**Mon1a (Vacuolar fusion protein MON1 homolog A) in Mus musculus**

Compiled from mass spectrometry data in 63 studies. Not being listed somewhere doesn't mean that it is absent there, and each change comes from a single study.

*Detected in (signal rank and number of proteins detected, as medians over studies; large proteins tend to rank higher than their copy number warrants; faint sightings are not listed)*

* forearm bone  rank 320 of 6400 (1 study)
* pelvis  rank 370 of 6100 (1 study)
* femur  rank 390 of 6200 (1 study)
* calvaria  rank 520 of 4600 (1 study)
* microglia  rank 700 of 6000 (3 studies, 660 to 4600)
* primary neurons  rank 3000 of 9200 (1 study)
* Hepa 1-6 cells  rank 2800 of 7800 (1 study)
* bone marrow-derived macrophages  rank 2800 of 6500 (3 studies, 1600 to 4600)
* MutuDC cells  rank 2900 of 6400 (1 study)
* cerebral cortex  rank 3300 of 7000 (3 studies, 3100 to 5400)
* late 2-cell embryo  rank 2900 of 5200 (2 studies, 2500 to 3400)
* liver-recruited macrophages  rank 2900 of 4600 (1 study)
* midbrain  rank 3100 of 5100 (1 study)
* cerebellum  rank 3500 of 6500 (2 studies, 3300 to 3800)
* pancreas  rank 4100 of 7900 (1 study)
* hippocampus  rank 3800 of 6700 (4 studies, 3000 to 5000)
* striatum  rank 3900 of 7000 (2 studies, 3000 to 4800)
* cardiomyocytes  rank 3600 of 5500 (1 study)
* nucleus accumbens  rank 3700 of 5400 (1 study)
* spinal cord macrophages  rank 4600 of 8400 (1 study)
* glomeruli  rank 5100 of 9700 (1 study)
* colon epithelial cells  rank 4600 of 7700 (1 study)
* liver  rank 4600 of 7300 (12 studies, middle half 3900 to 4900)
* podocytes  rank 4700 of 7400 (1 study)
* spinal cord  rank 4600 of 6900 (1 study)
* small intestine  rank 4600 of 6900 (1 study)
* lung  rank 4800 of 7300 (2 studies, 4200 to 5300)
* brain  rank 4700 of 7000 (8 studies, middle half 3000 to 4800)
* stomach  rank 4700 of 7100 (1 study)
* hippocampal neurons  rank 5200 of 8000 (1 study)
* thoracic aorta  rank 5200 of 7900 (1 study)
* kidney  rank 6200 of 11000 (1 study)
* kidney glomerulus  rank 5900 of 8800 (1 study)
* subcutaneous adipose tissue  rank 5900 of 8700 (1 study)
* visceral adipose tissue  rank 6000 of 8700 (1 study)

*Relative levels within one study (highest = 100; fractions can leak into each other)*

* morula 100, 8-cell embryo 93, blastocyst 88, late 2-cell embryo 55, down to late 1-cell embryo 25

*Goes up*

* 8-cell embryo vs 4-cell embryo [mouse oocytes and preimplantation embryos]: 1.6-fold (n=3)
* beta-cell Vps41 knockout vs floxed control [pancreatic islets of female mice]: 2.4-fold (n=3)
* early pachytene vs zygotene spermatocytes [sorted male germ cells from mouse testis]: 6.2-fold (n=3)

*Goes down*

* LPS and IL-4 (24 h) vs naive [CD19+ B cells sorted from lymph nodes of adult C57BL/6 mice]: 2.4-fold (n=3)
* anti-IgM (40 h) vs naive [B cells purified from lymph nodes of adult C57BL/6 mice]: 9.4-fold (n=3)
* anti-IgM + anti-CD40 (40 h) vs naive [B cells purified from lymph nodes of adult C57BL/6 mice]: 21-fold (n=3)
* anti-IgM + IL-4 (40 h) vs naive [B cells purified from lymph nodes of adult C57BL/6 mice]: 3.5-fold (n=3)
* heterozygous Chchd10 mutant knock-in vs wild type [heart tissue of mice]: 1.4-fold (n=4)
* Pkp2 conditional knockout vs control [right ventricle of mice]: 1.4-fold (n=5)
* zygotene vs leptotene spermatocytes [sorted male germ cells from mouse testis]: 4.7-fold (n=3)

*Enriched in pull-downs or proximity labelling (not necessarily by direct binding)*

* LysoTag lysosome IP vs mock IP [anti-HA pull-downs from homozygous VPS35 D620N knock-in mouse embryonic fibroblasts]: 11-fold (n=6)

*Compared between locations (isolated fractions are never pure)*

* kidney vs brain [Mus musculus]: 1.3-fold lower (n=2)

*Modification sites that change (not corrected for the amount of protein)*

* S31 phosphorylation (Q6PDG8): dexamethasone vs untreated, both insulin-stimulated [mouse 3T3-L1 adipocytes differentiated in culture]: 1.5-fold lower (n=4)
* S31 phosphorylation (Q6PDG8): dexamethasone vs untreated, both unstimulated [mouse 3T3-L1 adipocytes differentiated in culture]: 1.6-fold lower (n=4)
* S31 phosphorylation (Q6PDG8): TNF vs untreated, both unstimulated [mouse 3T3-L1 adipocytes differentiated in culture]: 2.2-fold lower (n=4)
* S31 phosphorylation (Q6PDG8): JAK2 V617F vs wild-type JAK2, both untreated [mouse Ba/F3 pro-B cells expressing JAK2]: 1.7-fold higher (n=4)
* S31 phosphorylation (Q6PDG8): ruxolitinib and EPO vs EPO alone, wild-type JAK2 [mouse Ba/F3 pro-B cells expressing JAK2]: 1.8-fold higher (n=4)
* S56 phosphorylation (Q6PDG8): chronic insulin vs untreated, both insulin-stimulated [mouse 3T3-L1 adipocytes differentiated in culture]: 1.6-fold lower (n=4)
* S56 phosphorylation (Q6PDG8): dexamethasone vs untreated, both unstimulated [mouse 3T3-L1 adipocytes differentiated in culture]: 1.5-fold lower (n=4)
* S56 phosphorylation (UID2929): 0.1 Gy X-rays vs unirradiated, 0.5 h after irradiation [mouse IB10 embryonic stem cells]: 1.5-fold lower (n=6)
* S56 phosphorylation (Q6PDG8): 450 mOsm/l medium vs 350 mOsm/l control, both at 37 °C [quiescent primary lung fibroblasts from mice, grown to confluence in culture]: 1.6-fold higher (n=2)
* S56 phosphorylation (Q6PDG8): Fgfr2 lacking exon 18 vs full-length Fgfr2 [mouse NMuMG mammary epithelial cells stably expressing the indicated construct]: quantified only in Fgfr2-FL (n=4)
* S79 phosphorylation (Q6PDG8): insulin (100 nM, 10 min) vs no insulin, in control cells [mouse 3T3-L1 adipocytes differentiated in culture]: quantified only in control insulin (n=6)
* S79 phosphorylation (Q6PDG8): insulin (100 nM, 10 min) vs no insulin, in dexamethasone-treated cells [mouse 3T3-L1 adipocytes differentiated in culture]: quantified only in dex insulin (n=4)
* S79 phosphorylation (Q6PDG8): insulin (100 nM, 10 min) vs no insulin, in MPQ-treated cells [mouse 3T3-L1 adipocytes differentiated in culture]: quantified only in MPQ insulin (n=4)
* S79 phosphorylation (Q6PDG8): chronic insulin vs untreated, both insulin-stimulated [mouse 3T3-L1 adipocytes differentiated in culture]: 2.3-fold lower (n=4); this study has 3 more such comparisons
* T61 phosphorylation (Q6PDG8): dexamethasone vs untreated, both insulin-stimulated [mouse 3T3-L1 adipocytes differentiated in culture]: 2.6-fold lower (n=4)